ARMC8 Armadillo repeat-containing protein 8 in Homo sapiens (entries 1 to 242 of 484)

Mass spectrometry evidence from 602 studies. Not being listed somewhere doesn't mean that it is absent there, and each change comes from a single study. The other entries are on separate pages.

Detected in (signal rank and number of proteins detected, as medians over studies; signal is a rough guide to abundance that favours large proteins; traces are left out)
  Merkel cell carcinoma xenograft tumor (Homo sapiens with Mus musculus): #1400 of 11000 (1 study)
  blood: #840 of 3400 (1 study)
  fibroblasts (Homo sapiens with Human betaherpesvirus 5): #1300 of 6900 (1 study)
  NALM-6 cells: #1700 of 8100 (1 study)
  mesangial cells: #1600 of 6800 (1 study)
  H1299 cells: #1700 of 7500 (2 studies, 280 to 3100)
  lymphoma cell lines: #1900 of 9100 (1 study)
  sperm: #1400 of 5000 (4 studies, 1100 to 1900)
  OCI-Ly1 cells: #1900 of 7900 (1 study)
  placenta barrier model: #1800 of 7000 (1 study)
  D283 Med cells: #2100 of 9600 (1 study)
  COR-L24 cells: #2000 of 8500 (1 study)
  TEX cells: #1900 of 6800 (1 study)
  bone marrow reticulocytes: #960 of 1700 (1 study)
  dermal microvascular endothelial cells: #1900 of 6500 (1 study)
  iPSC-derived neuronal cells: #2000 of 7600 (1 study)
  white matter: #1900 of 6900 (1 study)
  fibroblasts (Homo sapiens with Murine respirovirus): #2000 of 7300 (1 study)
  HFFF2 cells (Homo sapiens with Human betaherpesvirus 5): #2000 of 6800 (1 study)
  CaOV3 cells: #1700 of 5000 (1 study)
  bone marrow mesenchymal stem cells: #2000 of 7100 (1 study)
  BT-20 cells: #2200 of 8100 (1 study)
  Calu-3 cells: #2100 of 7400 (2 studies, 760 to 3500)
  aortic smooth muscle cells: #1800 of 5300 (1 study)
  HT-1080 cells: #2300 of 8500 (2 studies, 1500 to 3100)
  NCI-H1568 cells: #2100 of 7200 (1 study)
  HFFF-TERT fibroblasts (Homo sapiens with Human betaherpesvirus 5): #2200 of 7000 (2 studies, 1500 to 2800)
  pancreatic islets: #2100 of 6900 (1 study)
  blood platelets: #1600 of 3700 (2 studies, 1300 to 1800)
  germinal vesicle oocytes: #2100 of 6000 (1 study)
  bone marrow stromal stem cells: #1600 of 3700 (1 study)
  renal proximal tubular epithelial cells (Homo sapiens with BK polyomavirus): #2300 of 7500 (1 study)
  CD4+CCR6+ T cells: #1900 of 5000 (1 study)
  LM2 cells: #2300 of 7400 (1 study)
  1321N1 cells: #2800 of 11000 (1 study)
  HCCLM3 cells: #2000 of 5800 (1 study)
  NB1 cells: #2500 of 8300 (2 studies, 2400 to 2500)
  Calu-3 cells (Homo sapiens with Severe acute respiratory syndrome coronavirus 2): #2300 of 7400 (4 studies, 810 to 3300)
  prefrontal cortex: #2500 of 8500 (1 study)
  T2 cells: #1900 of 4700 (1 study)
  DAOY cells: #2100 of 5900 (2 studies, 1200 to 3000)
  renal proximal tubular epithelial cells: #2400 of 7500 (1 study)
  MCF7 and T47D cells: #2400 of 7400 (1 study)
  exocrine pancreas: #2300 of 6700 (1 study)
  CHME3 cells: #1700 of 3800 (1 study)
  SET-2 cells: #2200 of 5900 (1 study)
  iPSC-derived neurons: #2400 of 7500 (4 studies, 1400 to 2800)
  ovarian clear cell carcinoma cells: #2200 of 6100 (1 study)
  osteosarcoma cells: #2400 of 7100 (1 study)
  giant cell tumor of bone cells: #2400 of 7000 (1 study)
  MNT-1 cells: #2100 of 5800 (2 studies, 2100 to 2200)
  LS180 cells: #3000 of 11000 (1 study)
  fibroblasts (Homo sapiens with human cytomegalovirus): #2300 of 6600 (1 study)
  PSN1 cells: #2700 of 8900 (1 study)
  peripheral blood mononuclear cells: #2200 of 6100 (4 studies, 1600 to 3100)
  DU145 cells: #2300 of 6200 (2 studies, 1700 to 2900)
  KG-1 cells: #2200 of 6000 (1 study)
  SK-MEL-28 cells: #3000 of 11000 (1 study)
  THP-1 macrophages (Homo sapiens with Vaccinia virus): #2500 of 7200 (1 study)
  MOLM-13 cells: #2200 of 5800 (3 studies, 1900 to 2700)
  ARPE-19 cells: #2700 of 8300 (1 study)
  TT cells: #2700 of 8100 (1 study)
  urothelial cells: #2600 of 7500 (1 study)
  PNT1A cells: #2200 of 5300 (1 study)
  KM12 cells: #2200 of 5500 (2 studies, 2100 to 2300)
  KM12L4a cells: #2200 of 5600 (1 study)
  trophectoderm-like cells: #2800 of 8600 (1 study)
  lentoid bodies: #2800 of 8700 (1 study)
  SKM-1 cells: #2300 of 6000 (1 study)
  22Rv1 cells: #2500 of 6700 (3 studies, 2500 to 3100)
  Flp-In 293 cells: #2700 of 7700 (1 study)
  MEG-01 cells: #2600 of 7300 (2 studies, 2200 to 3100)
  articular chondrocytes: #2600 of 7200 (1 study)
  dentate gyrus: #2200 of 4900 (1 study)
  fibroblasts: #2600 of 7000 (4 studies, 1100 to 3600)
  KG-1a cells: #2400 of 6000 (1 study)
  KYSE-270 cells: #2900 of 8300 (1 study)
  HFFF2 cells: #2600 of 6700 (1 study)
  urothelial cells (Homo sapiens with BK polyomavirus): #2700 of 7500 (1 study)
  Ishikawa cells: #2600 of 6800 (1 study)
  THP-1 cells (Homo sapiens with Semliki Forest virus): #2200 of 4900 (1 study)
  testis: #2400 of 5700 (1 study)
  T cells: #2300 of 5100 (3 studies, 2000 to 2900)
  A2780 cells: #2700 of 7300 (3 studies, 2600 to 3100)
  HPAC cells: #2500 of 6100 (1 study)
  UT-7 cells: #2400 of 5900 (1 study)
  osteoblasts: #2700 of 7100 (1 study)
  HaCaT cells (Homo sapiens with Human alphaherpesvirus 1): #2400 of 5800 (1 study)
  MEL202 R625G-DEG cells: #2900 of 7900 (1 study)
  low-density neutrophils: #1800 of 3200 (1 study)
  medulloblastoma tumor: #2900 of 8300 (1 study)
  memory T cells: #2400 of 5500 (1 study)
  cancer-associated fibroblasts: #2700 of 6700 (2 studies, 2300 to 3000)
  A549 cells (Homo sapiens with Human adenovirus C serotype 5): #2400 of 5600 (1 study)
  pleura: #2400 of 5500 (1 study)
  KURAMOCHI cells: #2300 of 5100 (1 study)
  monocytes: #1800 of 2800 (1 study)
  NIH:OVCAR-3 cells: #2300 of 4900 (1 study)
  cardiac microtissues: #1700 of 2800 (1 study)
  SW1990 cells: #2800 of 7000 (1 study)
  temporal cortex: #2300 of 4800 (2 studies, 2000 to 2600)
  pancreatic cancer cells: #2800 of 7000 (2 studies, 2400 to 3200)
  CD8+ CAR-T cells: #2600 of 6400 (1 study)
  SGBS preadipocytes: #1700 of 2600 (1 study)
  Hs 578T cells: #2500 of 5600 (2 studies, 1800 to 3200)
  HaCaT cells: #3000 of 8400 (3 studies, 2500 to 4500)
  leukemic stem/progenitor cells: #3000 of 7800 (1 study)
  K562 cells: #2700 of 6500 (16 studies, middle half 2300 to 3300)
  Mono-Mac-6 cells: #2600 of 6000 (1 study)
  RT-112 cells: #1700 of 2600 (1 study)
  AML cells: #2600 of 5800 (4 studies, 2000 to 3200)
  tumor pericytes: #2500 of 5600 (1 study)
  GP2d cells: #2600 of 6200 (1 study)
  chronic lymphocytic leukemia cells: #2100 of 3800 (3 studies, 1800 to 2700)
  LNCaP AI cells: #2800 of 6700 (1 study)
  T24 cells: #3000 of 7700 (2 studies, 2900 to 3000)
  Panc 10.05 cells: #2500 of 5500 (1 study)
  ML-2 cells: #2600 of 5800 (1 study)
  pelvis: #2500 of 5400 (1 study)
  THP-1 cells: #2600 of 5900 (12 studies, middle half 2200 to 3000)
  MV4-11 cells: #2800 of 7000 (4 studies, 2600 to 3800)
  platelets: #2000 of 3500 (4 studies, 1800 to 2200)
  monocytes (Homo sapiens with Zika virus): #1800 of 2800 (1 study)
  BT-474 cells: #2600 of 6100 (3 studies, 2300 to 3700)
  monocyte-derived macrophages: #2600 of 5800 (4 studies, 2200 to 3200)
  SaOS-2 cells: #2800 of 7000 (1 study)
  AML blasts: #2600 of 5800 (2 studies)
  DLD-1 cells: #3200 of 8900 (3 studies, 1700 to 4800)
  melanoma: #2900 of 7400 (2 studies, 1900 to 4000)
  synovial membrane: #2900 of 7000 (1 study)
  NCI-H23 cells: #2500 of 5400 (2 studies, 1600 to 3500)
  hTERT RPE-1 cells: #3000 of 7800 (2 studies, 2500 to 3500)
  MM6 cells: #2700 of 5900 (1 study)
  MDA-MB-231 cells: #2700 of 6200 (13 studies, middle half 2300 to 3500)
  skeletal muscle: #2400 of 4700 (3 studies, 370 to 3100)
  A431 cells: #3100 of 7900 (3 studies, 3000 to 3100)
  Huh7 cells (Homo sapiens with MERS coronavirus): #2900 of 6900 (1 study)
  hematopoietic stem cells: #2100 of 3500 (1 study)
  Panc-1 cells: #2800 of 6600 (5 studies, 2400 to 3900)
  Jurkat cells: #3000 of 7100 (10 studies, middle half 2600 to 3300)
  vertebra: #2700 of 5700 (1 study)
  synovial fibroblasts: #2700 of 6000 (1 study)
  Caco-2 cells: #2900 of 6800 (3 studies, 2100 to 3100)
  skull: #2500 of 5100 (1 study)
  HEL92.1.7 cells: #2700 of 5800 (1 study)
  iPSC-derived neural cells: #3200 of 8300 (1 study)
  THP-1 macrophages: #2500 of 4900 (7 studies, 1700 to 2900)
  kidney tubular epithelial cells: #3400 of 9200 (1 study)
  iPSC-derived microglia: #2900 of 6700 (2 studies, 2400 to 3500)
  peripheral blood leukemia cells: #2700 of 5600 (3 studies, 2300 to 2800)
  peripheral blood AML blasts: #2700 of 5500 (1 study)
  WaGa cells (Homo sapiens with Merkel cell polyomavirus): #2300 of 4200 (1 study)
  cerebellum: #2100 of 3300 (1 study)
  valve interstitial cells: #3200 of 7600 (1 study)
  LPS141 cells: #3000 of 6600 (1 study)
  EOL-1 cells: #2800 of 5900 (1 study)
  HCT-15 cells: #2700 of 5400 (1 study)
  cancer cell lines: #3000 of 6900 (2 studies, 1900 to 4200)
  granulosa cells: #2600 of 5200 (2 studies, 2500 to 2700)
  embryoid bodies: #3100 of 7200 (1 study)
  induced neurons: #3200 of 7600 (3 studies, 2700 to 3400)
  NCI-H1975 cells: #3200 of 7900 (1 study)
  MCF-7 cells: #3000 of 6700 (16 studies, middle half 2400 to 3400)
  HL-60 cells: #2500 of 4800 (2 studies, 2400 to 2600)
  RS4;11 cells: #2800 of 5800 (1 study)
  TIG-3 cells: #3000 of 6700 (1 study)
  IMR-90 cells: #3200 of 7500 (1 study)
  mesenchymal stem cells: #3000 of 6900 (2 studies, 1600 to 4500)
  medulloblastoma: #3200 of 7700 (2 studies, 2900 to 3500)
  MOLT-4 cells: #2700 of 5600 (2 studies, 2500 to 3000)
  SIG-M5 cells: #2800 of 5800 (1 study)
  cholangiocytes: #3200 of 7500 (1 study)
  Caco-2 cells (Homo sapiens with Severe acute respiratory syndrome coronavirus 2): #3200 of 7400 (1 study)
  kidney: #2700 of 5200 (2 studies, 2500 to 2800)
  bone marrow mesenchymal stromal cells: #2800 of 5800 (1 study)
  HEK293 Flp-In cells: #3400 of 8400 (1 study)
  ME-1 cells: #2800 of 5800 (1 study)
  U2OS cells: #3100 of 7000 (10 studies, middle half 2500 to 3800)
  NCI-H929 cells: #3400 of 8500 (1 study)
  MCF7-TR cells: #2100 of 3100 (1 study)
  HFF-1 cells: #3200 of 7200 (2 studies, 3100 to 3200)
  PL-21 cells: #2800 of 5700 (1 study)
  pancreatic tumor: #3400 of 8200 (2 studies, 2700 to 4100)
  HUVEC: #3200 of 7500 (4 studies, 2800 to 3900)
  BLM cells: #3300 of 7700 (1 study)
  JJN-3 cells: #3400 of 8400 (1 study)
  NB4 cells: #2900 of 6000 (1 study)
  hESC-derived organoids: #3200 of 7200 (1 study)
  pancreas: #3000 of 6300 (2 studies, 2400 to 3600)
  bone marrow plasma cells: #2900 of 5900 (1 study)
  SK-OV-3 cells: #2600 of 4900 (2 studies, 2300 to 3000)
  A549 cells (Homo sapiens with Simian adenovirus Y25 with Severe acute respiratory syndrome coronavirus 2): #3000 of 6400 (1 study)
  OPM-2 cells: #3400 of 8100 (1 study)
  iPSC-derived cortical neurons: #2800 of 5500 (2 studies, 2700 to 2900)
  T47D cells: #2900 of 5700 (4 studies, 2400 to 3500)
  foreskin fibroblasts: #3200 of 7200 (1 study)
  SW1463 cells: #3500 of 8600 (1 study)
  iPSC-derived astrocytes: #3200 of 6800 (4 studies, 2400 to 3900)
  Huh7 cells: #3300 of 7500 (8 studies, middle half 2400 to 4200)
  SK-MEL-2 cells: #3100 of 6600 (1 study)
  microglia: #3300 of 7200 (1 study)
  HAP1 cells: #3200 of 7100 (10 studies, middle half 2600 to 3900)
  HFF-1 cells (Homo sapiens with Human betaherpesvirus 5): #2700 of 5100 (1 study)
  HEK293T cells: #3200 of 6800 (20 studies, middle half 2800 to 3700)
  mobilized peripheral blood CD34+ cells: #3500 of 8300 (1 study)
  RC-K8 cells: #3400 of 7800 (1 study)
  breast tumor: #2600 of 4600 (3 studies, 1500 to 3100)
  HMy2.C1R cells: #3400 of 7700 (1 study)
  SUM159PT cells: #3000 of 6000 (4 studies, 1300 to 3600)
  SKOV3-IP1 cells: #3100 of 6300 (1 study)
  kidney tubulointerstitium: #3200 of 6800 (1 study)
  SD-1 cells: #2900 of 5700 (1 study)
  OCI-AML5 cells: #3000 of 5900 (1 study)
  PLB-985 cells: #3000 of 5900 (1 study)
  HCT116 cells: #3300 of 7200 (13 studies, middle half 2900 to 3800)
  thoracic aorta: #3200 of 6800 (1 study)
  JHOC-5 cells: #3200 of 6900 (2 studies, 2500 to 4000)
  blood neutrophils: #2600 of 4300 (5 studies, 1500 to 2700)
  pancreatic stellate cells: #2500 of 4200 (1 study)
  midbrain organoids: #3100 of 6300 (1 study)
  1BR3-hTERT cells: #3400 of 7400 (1 study)
  LOUCY cells: #2400 of 3600 (1 study)
  RKO cells: #3300 of 7000 (5 studies, 2000 to 3900)
  cultured breast cell line: #3300 of 6900 (1 study)
  ES-2 cells: #2700 of 4800 (1 study)
  dermal fibroblasts: #3200 of 6400 (3 studies, 2800 to 4000)
  EA.hy926 cells: #3500 of 7900 (2 studies, 3200 to 3800)
  naive T cells: #2900 of 5400 (1 study)
  vertebra bone marrow: #2900 of 5400 (1 study)
  GSC456 glioblastoma stem cells: #3300 of 7000 (1 study)
  NCI-H660 cells: #3900 of 9500 (1 study)
  OCI-AML3 cells: #2800 of 5100 (2 studies, 2800 to 2900)
  SW480 cells: #3600 of 7900 (5 studies, 3100 to 4200)
  PC-3 cells: #3200 of 6400 (7 studies, 1700 to 4600)
  embryonic stem cells: #3400 of 7200 (5 studies, 3100 to 4100)
  iPS cells: #2600 of 4300 (3 studies, 1900 to 3000)
  OCI-AML2 cells: #2900 of 5200 (2 studies, 2500 to 3400)
  A549-ACE2 cells (Homo sapiens with Severe acute respiratory syndrome coronavirus 2): #3200 of 6300 (1 study)
  MM.1S cells: #3200 of 6400 (6 studies, 2100 to 3500)
  A549-hACE2 cells (Homo sapiens with Severe acute respiratory syndrome coronavirus 2): #3300 of 6700 (1 study)
  pelvis bone marrow: #3000 of 5500 (1 study)
  liver endothelial cells: #3700 of 8400 (1 study)